# Arabidopsis thaliana SUS3 – Sucrose synthase 3

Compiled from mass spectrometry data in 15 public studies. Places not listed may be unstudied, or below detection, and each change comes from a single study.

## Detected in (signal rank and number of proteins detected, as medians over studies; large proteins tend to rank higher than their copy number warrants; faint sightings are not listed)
  dry seed: no. 200 of 2800 (1 study)
  seed: no. 320 of 1400 (3 studies, 200 to 330)
  root: no. 1500 of 6200 (2 studies, 880 to 2000)
  cultured cells: no. 1600 of 5100 (2 studies, 1300 to 1800)
  cell suspension culture: no. 2500 of 4800 (1 study)
  leaf: no. 3000 of 4300 (1 study)

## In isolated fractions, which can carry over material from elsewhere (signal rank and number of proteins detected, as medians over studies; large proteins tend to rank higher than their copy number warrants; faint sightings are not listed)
  seed, polysomes: no. 290 of 5300 (1 study)
  seed, monosomes: no. 370 of 6300 (1 study)

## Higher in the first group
  300 mM mannitol vs control, 24 h, in roots of Arabidopsis thaliana Col-0 seedlings: 2.6× (n=4)
  ctu2 mutant vs wild type, in roots of 15-day-old Arabidopsis thaliana seedlings: 1.6× (n=6)
  ctu2 mutant vs wild type, in shoots of 15-day-old Arabidopsis thaliana seedlings: 1.6× (n=6)
  nitrogen starvation vs control with nitrogen, in atg5 knockout, in Arabidopsis thaliana plants: 8.4× (n=4)
  carbon starvation vs control with carbon, in atg7 knockout, in Arabidopsis thaliana plants: 2× (n=4)
  nitrogen starvation vs control with nitrogen, in atg7 knockout, in Arabidopsis thaliana plants: 6.5× (n=4)
  carbon starvation vs control with carbon, in atg8 nine-gene mutant, in Arabidopsis thaliana plants: 1.6× (n=4)
  nitrogen starvation vs control with nitrogen, in atg8 nine-gene mutant, in Arabidopsis thaliana plants: 4.5× (n=4)

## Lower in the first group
  phosphate vs phosphate-starved, in Arabidopsis thaliana suspension cell cultures: 1.7× (n=4)
  48 h vs 26 h after imbibition, in seeds of Arabidopsis thaliana Col-0: 4.9× (n=3)
  72 h vs 48 h after imbibition, in seeds of Arabidopsis thaliana Col-0: 5.7× (n=3)
  heterozygous uS10c deletion vs wild type, in 3-day-old Arabidopsis thaliana seedlings: 1.8× (n=3)